## Mitd1, MIT domain-containing protein 1, Mus musculus

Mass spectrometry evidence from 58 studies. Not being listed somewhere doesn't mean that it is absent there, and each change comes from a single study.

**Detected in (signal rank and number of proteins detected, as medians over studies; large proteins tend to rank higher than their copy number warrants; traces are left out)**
naive CD4+ T cells  #1700 of 4200 (2 studies, 1300 to 2100)
bEnd.3 cells  #2600 of 5600 (1 study)
pericytes  #2600 of 5000 (1 study)
liver-recruited macrophages  #2600 of 4600 (1 study)
cytotoxic T cells  #3100 of 6600 (1 study)
immortalized bone marrow-derived macrophages  #2800 of 5100 (1 study)
mast cells  #3300 of 6600 (1 study)
CD4+ T cells  #3400 of 6600 (6 studies, 2300 to 4900)
BV-2 cells  #3600 of 7100 (2 studies, 2500 to 4800)
splenic red pulp macrophages  #3600 of 6400 (1 study)
thymus  #4000 of 8000 (1 study)
MH22a cells  #3700 of 6300 (1 study)
T cells  #3800 of 6500 (2 studies, 3700 to 3800)
CD8+ T cells  #4000 of 6900 (6 studies, 3000 to 4500)
primary neurons  #4800 of 9200 (1 study)
peritoneal macrophages  #4300 of 6800 (1 study)
γδT17 cells  #4100 of 6100 (1 study)
embryonic stem cells  #4200 of 6100 (5 studies, 2300 to 5000)
retina  #4800 of 7700 (1 study)
bone marrow-derived macrophages  #4700 of 7000 (2 studies, 4200 to 5200)
ML-1 cells  #5000 of 7100 (1 study)
Hepa 1-6 cells  #5300 of 7800 (1 study)
embryonic fibroblasts  #5700 of 8500 (2 studies, 5600 to 5800)
visceral adipose tissue  #5800 of 8700 (1 study)
lung  #6200 of 9700 (1 study)
subcutaneous adipose tissue  #6000 of 8700 (1 study)

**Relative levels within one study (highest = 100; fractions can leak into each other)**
fractions of 4T1 cells: small extracellular vesicles 100, large extracellular vesicles 16, 2800 g pellet 13, blebbisomes 13, down to motile vesicles 12

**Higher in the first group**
primary B cells from mouse lymph nodes, activated in culture | LPS + IL-4 stimulation vs naive | 3.5x (n=3)
membrane fraction of bone marrow cells from INR leukemic mice co-cultured with bone marrow endothelial cells | Compound 27 Elovl1 inhibitor (7 days) vs vehicle | 1.6x (n=3)
mouse embryonic fibroblasts and early iPSC colonies during reprogramming with Yamanaka factors | CYLD-deficient vs wild-type, day 3 of reprogramming | 2.1x (n=3)
primary hepatocytes isolated from mouse liver, cultured | Lrrc58 siRNA A vs scramble siRNA | 1.4x (n=5)
immortalized adult-derived mouse microglial (IMG) cells | LPS (24 h) vs untreated, in wild type cells | 2x (n=3)
immortalized adult-derived mouse microglial (IMG) cells | LPS (24 h) vs untreated, in Kdm5b knockout cells | 1.6x (n=3)
macrophages differentiated in culture from mouse Hoxb8 progenitors with M-CSF | LPS (100 ng/ml, 24 h) vs untrained | 1.9x (n=4)
macrophages differentiated in culture from mouse Hoxb8 progenitors with M-CSF | poly(I:C) (10 µg/ml, 24 h) vs untrained | 2.1x (n=4)
MutuDC dendritic cell line from mouse | CpG vs mock | 1.7x (n=3)
oocytes isolated from mouse ovaries | postnatal day 10 vs day 5 | 1.5x (n=6)

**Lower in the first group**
splenic CD23+ B cells from mice, purified and stimulated in vitro | TLR9 ligand added vs none, in wild-type B cells stimulated with anti-IgM and anti-CD40 | 1.4x (n=4)
splenic CD23+ B cells from mice, purified and stimulated in vitro | TLR9 ligand added vs none, in Rock1 knockout B cells stimulated with anti-IgM and anti-CD40 | 1.5x (n=4)
B cells purified from lymph nodes of adult C57BL/6 mice | anti-CD40 (40 h) vs naive | 2.3x (n=3)
B cells purified from lymph nodes of adult C57BL/6 mice | anti-IgM (40 h) vs naive | 2.4x (n=3)
B cells purified from lymph nodes of adult C57BL/6 mice | anti-IgM + anti-CD40 (40 h) vs naive | 1.6x (n=3)
B cells purified from lymph nodes of adult C57BL/6 mice | anti-IgM + anti-CD40 + IL-4 (40 h) vs naive | 1.7x (n=3)
B cells purified from lymph nodes of adult C57BL/6 mice | anti-IgM + IL-4 (40 h) vs naive | 1.9x (n=3)
mouse C3H10T1/2 cells | Acly shRNA knockdown vs control | 2.3x (n=3)
CD8+ T cells from wild-type mice | CD3/CD28 stimulation for 48 h vs not stimulated, Foxk1 knockout | 2.4x (n=4)
mouse embryonic stem cell-derived gastruloids | 120 h vs 0 h | quantified only in 0 h (n=3)
liver of mice | liver-specific Lonp1 knockout vs wild type | 1.9x (n=3)
liver of adult male C57BL/6J mice | Lrrc58 knockdown vs scramble shRNA | 1.3x (n=7)

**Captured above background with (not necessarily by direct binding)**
anti-HA pull-downs from immortalized mouse embryonic fibroblasts | LysoTag lysosome IP vs mock IP, wild-type VPS35 | 13x (n=6)
anti-HA pull-downs from homozygous VPS35 D620N knock-in mouse embryonic fibroblasts | LysoTag lysosome IP vs mock IP | quantified only in DMSO lysosome IP (n=6)

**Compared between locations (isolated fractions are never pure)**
extracellular vesicles from mouse 4T1 breast cancer cells | MoVes vs small EVs | 6.8x lower (n=3)
Mus musculus T-cell blasts | TIS vs parental cell lysate | 8.6x higher (n=3)
Mus musculus T-cell blasts | exosomes vs parental cell lysate | 13x higher (n=3)
Mus musculus T-cell blasts | TIS vs parental cell lysate | 16x higher (n=3)
Mus musculus T-cell blasts | exosomes vs parental cell lysate | 10x higher (n=3)

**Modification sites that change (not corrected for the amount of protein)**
Y158 phosphotyrosine (Q8VDV8): mouse NMuMG mammary epithelial cells stably expressing the indicated construct | Fgfr2 lacking exon 18 vs full-length Fgfr2 | quantified only in Fgfr2-FL (n=3)